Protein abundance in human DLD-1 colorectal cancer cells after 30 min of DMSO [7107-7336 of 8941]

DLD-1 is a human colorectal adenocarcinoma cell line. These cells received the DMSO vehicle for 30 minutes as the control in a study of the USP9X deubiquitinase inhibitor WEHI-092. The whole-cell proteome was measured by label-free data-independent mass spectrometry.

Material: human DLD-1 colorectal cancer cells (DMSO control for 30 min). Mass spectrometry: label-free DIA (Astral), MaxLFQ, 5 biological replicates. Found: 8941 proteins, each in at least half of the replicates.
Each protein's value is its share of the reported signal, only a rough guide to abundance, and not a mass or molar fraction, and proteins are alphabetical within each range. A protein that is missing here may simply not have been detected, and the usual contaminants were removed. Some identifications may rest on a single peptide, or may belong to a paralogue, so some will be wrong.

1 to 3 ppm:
ABL2 [P42684]; ACBD4 [Q8NC06]; ACVR1 [Q04771]; ACY3 [Q96HD9]; AFG1L [Q8WV93]; AGA [P20933]; AGAP1 [Q9UPQ3]; ALKBH1 [Q13686]; AMBRA1 [Q9C0C7]; ANKRD11 [Q6UB99]; ANKRD16 [Q6P6B7]; ANKRD40 [Q6AI12]; ANKRD46 [Q86W74]; ANKRD49 [Q8WVL7]; ANKRD52 [Q8NB46]; ARL13B [Q3SXY8]; ARSL [P51690]; ASPM [Q8IZT6]; ASXL1 [Q8IXJ9]; ATXN7L3 [Q14CW9]; AXIN1 [O15169]; B3GALNT2 [Q8NCR0]; BBS2 [Q9BXC9]; BCAS3 [Q9H6U6]; BCOR [Q6W2J9]; BICD1 [Q96G01]; BLZF1 [Q9H2G9]; BTBD9 [Q96Q07].
C6orf89 [Q6UWU4]; CAMKMT [Q7Z624]; CCDC127 [Q96BQ5]; CCDC82 [Q8N4S0]; CDAN1 [Q8IWY9]; CDKN1A [P38936]; CELSR1 [Q9NYQ6]; CENPI [Q92674]; CEP72 [Q9P209]; CHD6 [Q8TD26]; CHKA [P35790]; CKAP2L [Q8IYA6]; CLN8 [Q9UBY8]; CLTCL1 [P53675]; COQ10B [Q9H8M1]; CRACD [Q6ZU35]; CREBBP [Q92793]; CYLD [Q9NQC7]; DAB2 [P98082]; DCAF10 [Q5QP82]; DEPDC5 [O75140]; DGKH [Q86XP1]; DHRSX [Q8N5I4]; DNAJC14 [Q6Y2X3]; DNAJC30 [Q96LL9]; DNMT3A [Q9Y6K1]; DPCD [Q9BVM2]; DSTYK [Q6XUX3].
E2F5 [Q15329]; EEF2KMT [Q96G04]; EEPD1 [Q7L9B9]; EPS8L3 [Q8TE67]; ERICH1 [Q86X53]; ESPL1 [Q14674]; FA2H [Q7L5A8]; FAAP100 [Q0VG06]; FAM185A [Q8N0U4]; FAM204A [Q9H8W3]; FAM210B [Q96KR6]; FBXO5 [Q9UKT4]; FBXO6 [Q9NRD1]; FBXO9 [Q9UK97]; FEZ2 [Q9UHY8]; FGFBP1 [Q14512]; FIZ1 [Q96SL8]; FMNL3 [Q8IVF7]; FMOD [Q06828]; FOXJ2 [Q9P0K8]; FOXP1 [Q9H334]; FYTTD1 [Q96QD9]; GAL [P22466]; GALNS [P34059]; GBA2 [Q9HCG7]; GDAP2 [Q9NXN4]; GIGYF1 [O75420]; GLYCTK [Q8IVS8].
GPBP1L1 [Q9HC44]; GPCPD1 [Q9NPB8]; GTF2IRD1 [Q9UHL9]; HEXIM2 [Q96MH2]; HOXB6 [P17509]; HSD17B8 [Q92506]; IFT122 [Q9HBG6]; IFT52 [Q9Y366]; IFT57 [Q9NWB7]; IKZF5 [Q9H5V7]; ITPRIP [Q8IWB1]; KDM4C [Q9H3R0]; KIRREL1 [Q96J84]; KLHL42 [Q9P2K6]; LCORL [Q8N3X6]; LMTK2 [Q8IWU2]; LNX2 [Q8N448]; LPAR2 [Q9HBW0]; LRRC7 [Q96NW7]; LYSMD3 [Q7Z3D4]; LZTR1 [Q8N653]; MACC1 [Q6ZN28]; MAGED1 [Q9Y5V3]; MARK1 [Q9P0L2]; MARVELD3 [Q96A59]; MED26 [O95402]; MEF2D [Q14814]; MFSD14A [Q96MC6].
MLLT6 [P55198]; MNX1 [P50219]; MOB3A [Q96BX8]; MON1B [Q7L1V2]; MRM2 [Q9UI43]; MSL1 [Q68DK7]; MT1X [P80297]; MTG2 [Q9H4K7]; NAT8L [Q8N9F0]; NBDY [A0A0U1RRE5]; NEIL2 [Q969S2]; NET1 [Q7Z628]; NHLRC3 [Q5JS37]; NKD2 [Q969F2]; NTAN1 [Q96AB6]; OCC1 [Q8TAD7]; OGN [P20774]; OSCP1 [Q8WVF1]; PACS2 [Q86VP3]; PAGR1 [Q9BTK6]; PBLD [P30039]; PCGF6 [Q9BYE7]; PDSS1 [Q5T2R2]; PHF19 [Q5T6S3]; PIAS1 [O75925]; PIGX [Q8TBF5]; PLA2G4A [P47712]; PLEKHA4 [Q9H4M7].
PLXNA3 [P51805]; POLL [Q9UGP5]; POLR2F [P61218]; POLR3H [Q9Y535]; PRAP1 [Q96NZ9]; PRKAG2 [Q9UGJ0]; PSEN2 [P49810]; PTPN18 [Q99952]; PTPN4 [P29074]; RAB6B [Q9NRW1]; RFXAP [O00287]; RGS3 [P49796]; RTL10 [Q7L3V2]; RUBCN [Q92622]; RUSC1 [Q9BVN2]; SCAPER [Q9BY12]; SCIN [Q9Y6U3]; SELENOT [P62341]; SEMA7A [O75326]; SENP1 [Q9P0U3]; SENP5 [Q96HI0]; SHROOM1 [Q2M3G4]; SIAH1 [Q8IUQ4]; SIVA1 [O15304]; SKIC3 [Q6PGP7]; SLC19A1 [P41440]; SLC1A1 [P43005]; SLC1A3 [P43003].
SLC25A26 [Q70HW3]; SLC30A5 [Q8TAD4]; SLC39A11 [Q8N1S5]; SLC7A7 [Q9UM01]; SORBS1 [Q9BX66]; SORBS2 [O94875]; SPOP [O43791]; SPRY2 [O43597]; SS18L2 [Q9UHA2]; SSH1 [Q8WYL5]; STAT5A [P42229]; STEAP2 [Q8NFT2]; STIL [Q15468]; STMN3 [Q9NZ72]; SUPT20H [Q8NEM7]; SVBP [Q8N300]; SYTL4 [Q96C24]; TANGO2 [Q6ICL3]; TANK [Q92844]; TBC1D14 [Q9P2M4]; TGFBI [Q15582]; TLCD3A [Q8TBR7]; TLR2 [O60603]; TLR3 [O15455]; TMEM208 [Q9BTX3]; TMEM62 [Q0P6H9]; TMPPE [Q6ZT21]; TNFRSF10D [Q9UBN6].
TNFRSF21 [O75509]; TNRC6C [Q9HCJ0]; TREX1 [Q9NSU2]; TRIM15 [Q9C019]; TRIM3 [O75382]; TRIM36 [Q9NQ86]; TRIM5 [Q9C035]; TRIM65 [Q6PJ69]; TSPAN1 [O60635]; TTC8 [Q8TAM2]; TTF1 [Q15361]; TUSC2 [O75896]; UBE3B [Q7Z3V4]; UBN2 [Q6ZU65]; UBXN2A [P68543]; VCPKMT [Q9H867]; VPS13D [Q5THJ4]; WDR35 [Q9P2L0]; WDR7 [Q9Y4E6]; WIPI1 [Q5MNZ9]; ZBED1 [O96006]; ZCCHC14 [Q8WYQ9]; ZCCHC17 [Q9NP64]; ZCCHC4 [Q9H5U6]; ZFP37 [Q9Y6Q3]; ZHX1 [Q9UKY1]; ZHX3 [Q9H4I2]; ZNF121 [P58317].
ZNF277 [Q9NRM2]; ZNF316 [A6NFI3]; ZNF367 [Q7RTV3]; ZNF672 [Q499Z4]; ZNF724 [A8MTY0]; ZNF888 [P0CJ79].